== COL6A6 (Collagen alpha-6(VI) chain), Homo sapiens ==

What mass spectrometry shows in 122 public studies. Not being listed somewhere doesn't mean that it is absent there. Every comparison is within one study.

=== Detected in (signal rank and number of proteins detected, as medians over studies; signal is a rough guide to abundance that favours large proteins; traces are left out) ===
• lung fibroblasts on scaffold  rank 11 of 390 (1 study)
• breast  rank 71 of 5900 (3 studies, 24 to 790)
• mammary gland  rank 42 of 950 (1 study)
• breast lobules  rank 45 of 900 (1 study)
• alveolar type 2 epithelial cells  rank 150 of 2600 (1 study)
• left ventricle myocardium  rank 220 of 2800 (1 study)
• aortic valve  rank 260 of 3800 (1 study)
• right atrium  rank 330 of 5200 (2 studies, 280 to 380)
• mitral valve  rank 210 of 1900 (2 studies, 97 to 320)
• lung  rank 300 of 3200 (8 studies, middle half 200 to 670)
• nasal mucosa  rank 340 of 4000 (1 study)
• right atrial appendage  rank 380 of 3900 (1 study)
• left atrium  rank 610 of 5300 (1 study)
• thoracic aorta  rank 710 of 6800 (1 study)
• visceral adipose tissue  rank 430 of 2300 (1 study)
• alveoli  rank 340 of 1400 (1 study)
• left atrial appendage  rank 500 of 2200 (1 study)
• dermis  rank 490 of 1800 (2 studies, 230 to 760)
• skin dermal-epidermal junction  rank 360 of 920 (1 study)
• fibroblastic foci  rank 630 of 2700 (1 study)
• peritoneum  rank 220 of 320 (1 study)
• pleura  rank 960 of 5500 (1 study)
• lymph node perfusate  rank 500 of 1500 (1 study)
• stem cell-derived cardiomyocyte aggregates  rank 820 of 4000 (1 study)
• breast tumor  rank 1100 of 4800 (2 studies, 830 to 1400)
• lung alveoli  rank 680 of 1700 (1 study)
• left ventricle  rank 1200 of 5000 (5 studies, 950 to 4200)
• skeletal muscle  rank 920 of 2700 (6 studies, 480 to 2000)
• skin  rank 1000 of 2900 (9 studies, middle half 630 to 1500)
• myocardium  rank 1100 of 2800 (1 study)
• heart left ventricle  rank 1500 of 5500 (3 studies, 500 to 2000)
• synovial membrane  rank 1800 of 7000 (1 study)
• decidua  rank 970 of 1900 (1 study)
• melanoma  rank 1900 of 6100 (2 studies, 1200 to 2500)
• pancreatic neuroendocrine neoplasm  rank 2100 of 7000 (1 study)
• placental villi  rank 1400 of 3200 (1 study)
• heart  rank 1700 of 4300 (2 studies, 1200 to 2100)
• placental villi (Homo sapiens with Zika virus)  rank 1500 of 3200 (1 study)
• temporal artery  rank 1800 of 4200 (1 study)
• lentoid bodies  rank 2800 of 8700 (1 study)
• pancreas  rank 2300 of 5500 (2 studies, 2200 to 2400)
• WaGa cells (Homo sapiens with Merkel cell polyomavirus)  rank 2000 of 4000 (1 study)
• occipital artery  rank 2100 of 4200 (1 study)
• subcutaneous adipose tissue  rank 2000 of 3900 (3 studies, 510 to 2400)
• metastatic pancreatic ductal adenocarcinoma tumor  rank 2800 of 7000 (1 study)
• interventricular septum  rank 2700 of 5400 (1 study)
• thyroid gland  rank 2400 of 4100 (2 studies, 2300 to 2500)
• honeycomb cyst airway  rank 2200 of 3500 (1 study)
• lung tumor  rank 2800 of 5700 (4 studies, 920 to 3700)
• liver  rank 2700 of 5200 (10 studies, middle half 2400 to 2900)
• adrenal gland  rank 2800 of 5600 (2 studies, 1500 to 4100)
• kidney organoids  rank 2500 of 4200 (1 study)
• exocrine pancreas  rank 3200 of 6700 (1 study)
• pancreatic islets  rank 3000 of 5800 (2 studies, 2800 to 3200)
• iPSC-derived cardiomyocytes  rank 3800 of 8600 (2 studies, 3100 to 4400)
• iPSC-derived cardioids  rank 2700 of 4600 (1 study)
• SK-N-BE(2) cells  rank 3300 of 6000 (1 study)
• ovarian tumor  rank 4000 of 7700 (2 studies, 3400 to 4600)
• mesenchymal stem cells  rank 4100 of 7500 (1 study)
• Mast97 cells  rank 4500 of 8700 (1 study)
• pancreatic tumor  rank 4300 of 7600 (1 study)
• KCNR cells  rank 4700 of 8700 (1 study)
• colorectal tumor  rank 4200 of 6600 (2 studies, 1900 to 6600)
• MAST109 cells  rank 5200 of 8700 (1 study)
• kidney tubulointerstitium  rank 4600 of 6800 (1 study)
• head and neck squamous cell carcinoma tumor  rank 5900 of 9200 (1 study)

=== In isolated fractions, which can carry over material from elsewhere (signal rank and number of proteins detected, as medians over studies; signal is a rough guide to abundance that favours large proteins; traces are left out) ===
• lung, extracellular matrix  rank 10 of 320 (1 study)
• left ventricle, extracellular matrix  rank 13 of 190 (1 study)
• lung scaffold, decellularized extracellular matrix  rank 24 of 480 (1 study)
• lung, insoluble fraction  rank 69 of 1400 (1 study)
• adipocytes, extracellular vesicles  rank 57 of 920 (1 study)
• aortic valve, core matrisome extract  rank 58 of 740 (1 study)
• skin, soluble ECM extract  rank 76 of 700 (1 study)
• lung, extracellular vesicles  rank 170 of 1800 (1 study)
• aortic valve, extracellular vesicles  rank 230 of 900 (1 study)
• MDA-MB-231 cells, mitochondria  rank 360 of 2100 (1 study)
• lung, soluble fraction  rank 620 of 2300 (1 study)
• NCI-H358 cells in decellularized lung scaffold, extracellular matrix extract (Homo sapiens with Rattus norvegicus)  rank 750 of 3000 (1 study)

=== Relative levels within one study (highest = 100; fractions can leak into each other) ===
• lung alveoli 100, mature scar 41, fibroblastic foci 10

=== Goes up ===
• brain microvessels isolated from post-mortem human cortex | development group (neonates and infants) vs children and adults | 7.4× (n=10)
• human induced pluripotent stem cells 201B7 vs human dermal fibroblasts HDF1388 in culture | iPSC 201B7 vs parental dermal fibroblasts | 1.9× (n=3)
• human induced pluripotent stem cell-derived retinal pigment epithelium monolayers | 48 h after enzymatic dissociation vs undissociated monolayer | 1.7× (n=3)
• 3D aggregates of human embryonic stem cell-derived cardiomyocytes (H9 line), 60 days old | sham-irradiated cultures at 7 days vs 1 day | 1.9× (n=5)

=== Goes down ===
• conditioned medium of human adipocytes differentiated in culture from adipose-derived stem cells | HSL siRNA knockdown vs control GFP siRNA | 1.5× (n=8)
• aortic valve tissue from human patients | severe calcific aortic stenosis vs non-stenotic controls | 1.9× (n=9)
• surgically resected breast tissue from patients with triple-negative breast cancer | triple-negative breast tumor vs matched adjacent non-tumor tissue | 13× (n=9)
• laser-capture microdissected lobular epithelium and peri-lobular stroma from breast tissue of premenopausal women | ulipristal acetate (12 weeks) vs before treatment | 2× (n=4)
• immune cell-depleted cell pellets (tumor, hepatocyte and stromal cells) from liver tissue of patients with hepatocellular carcinoma | hepatocellular carcinoma tumor vs adjacent non-tumorous liver | 3.9× (n=29)
• surgically resected lung tissue from lung adenocarcinoma patients | lung adenocarcinoma vs matched adjacent normal lung | quantified only in normal adjacent lung (n=22)
• lung tissue of non-small cell lung cancer patients | lung tumor vs normal tumor-adjacent tissue | 8.6× (n=25)
• insoluble ECM fraction of human lung tissue | idiopathic pulmonary fibrosis vs non-ILD control | 7.2× (n=5)
• soluble protein fraction of human lung tissue | idiopathic pulmonary fibrosis vs non-ILD control | 16× (n=5)
• early-stage non-small cell lung cancer tumours | large cell carcinoma vs adenocarcinoma | 1.5× (n=22)
• tissue-engineered human veins | reconditioning with whole blood vs decellularized | 1.4× (n=15)

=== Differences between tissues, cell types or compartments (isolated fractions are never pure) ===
• Homo sapiens extracellular vesicles | adipocyte-fraction EVs vs stromal vascular fraction EVs | 10× higher (n=11)
• laser-capture microdissected formalin-fixed lung tissue from humans | epithelium overlying fibroblastic foci vs IPF alveoli | 18× lower (n=11)
• Homo sapiens | fibroblastic focus vs adjacent alveoli | 9.4× lower (n=6)